Title: PC 35:0

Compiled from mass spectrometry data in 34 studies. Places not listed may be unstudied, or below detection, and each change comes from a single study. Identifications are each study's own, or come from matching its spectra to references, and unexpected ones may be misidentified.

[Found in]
* liver (Mus musculus) — 4 studies
* cerebral cortex (Mus musculus) — 4 studies
* blood plasma (Homo sapiens) — 3 studies
* kidney (Mus musculus) — 3 studies
* skeletal muscle (Mus musculus) — 2 studies
* sciatic nerve (Mus musculus) — 2 studies
* basal ganglia (Mus musculus) — 2 studies
* cerebellum (Mus musculus) — 2 studies
* hippocampus (Mus musculus) — 2 studies
* hypothalamus (Mus musculus) — 2 studies
* medulla (Mus musculus) — 2 studies
* midbrain (Mus musculus) — 2 studies
* olfactory bulb (Mus musculus) — 2 studies
* pons (Mus musculus) — 2 studies
* thalamus (Mus musculus) — 2 studies
* lung airways (Mus musculus) — 2 studies
* lung (Mus musculus) — 2 studies
* blood plasma (Rattus norvegicus) — 2 studies
* skeletal muscle (Danio rerio) — 1 study
* Huh7 cells (Homo sapiens) — 1 study
* Huh-7 Lok cells (Homo sapiens) — 1 study
* blood serum (Homo sapiens) — 1 study
* prostate (Homo sapiens) — 1 study
* 22Rv1 cells (Homo sapiens) — 1 study
* HCT116 spheroids (Homo sapiens) — 1 study
* HT-29 spheroids (Homo sapiens) — 1 study
* MIA PaCa-2 cells (Homo sapiens) — 1 study
* frontal cortex (Homo sapiens) — 1 study
* brain (Mesocricetus auratus) — 1 study
* adrenal gland (Mus musculus) — 1 study
* brown adipose tissue (Mus musculus) — 1 study
* feces (Mus musculus) — 1 study
* retina (Mus musculus) — 1 study
* blood plasma (Mus musculus) — 1 study
* epididymal adipose tissue (Mus musculus) — 1 study
* lung (Mus musculus with Mycobacterium tuberculosis) — 1 study
* mPDAC1 cells (Mus musculus) — 1 study
* pancreatic cancer cells (Mus musculus) — 1 study
* brain (Mus musculus) — 1 study
* supraspinatus muscle (Rattus norvegicus) — 1 study
* distal colon (Rattus norvegicus) — 1 study
* blood serum (Rattus norvegicus) — 1 study
* hippocampus (Rattus norvegicus) — 1 study
* heart (Rattus norvegicus) — 1 study
* kidney (Rattus norvegicus) — 1 study
* lung (Rattus norvegicus) — 1 study
* liver (Rattus norvegicus) — 1 study

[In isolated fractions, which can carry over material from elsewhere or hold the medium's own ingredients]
* frontal cortex, extracellular vesicles (Homo sapiens) — 1 study
* gastrocnemius muscle, mitochondria (Rattus norvegicus) — 1 study

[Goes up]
* pSymB deletion vs wild type — intracellular metabolites of Sinorhizobium meliloti Rm2011 cells grown in M9 minimal medium with sucrose — 1.9-fold (n=5)
* pSymA and pSymB double deletion vs wild type — intracellular metabolites of Sinorhizobium meliloti Rm2011 cells grown in M9 minimal medium with sucrose — 1.6-fold (n=5)
* arginine supplementation (1.149 mM) vs none, in TIFM with lipid-replete serum — KrasG12D; Trp53-null mouse pancreatic ductal adenocarcinoma cells (mPDAC1) cultured in TIFM supplemented with 1.149 mM arginine vs KrasG12D; Trp53-null mouse pancreatic ductal adenocarcinoma cells (mPDAC1) cultured in TIFM — 2.5-fold (n=3)
* aged (112 weeks) vs young (8 weeks) — femoral muscle of male C57BL/6J mice — 1.5-fold (n=5)